## Nuclear nucleic acid-binding protein C1D (PF3D7_1445500), Plasmodium falciparum [Q8IL18]

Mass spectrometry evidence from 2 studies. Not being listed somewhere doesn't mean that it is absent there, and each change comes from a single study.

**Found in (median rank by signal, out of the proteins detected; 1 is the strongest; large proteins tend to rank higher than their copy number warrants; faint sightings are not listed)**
  stage V gametocytes: no. 1400 of 2300 (1 study)
  gametocytes: no. 2500 of 4300 (1 study)
  cultured cells: no. 2800 of 4100 (1 study)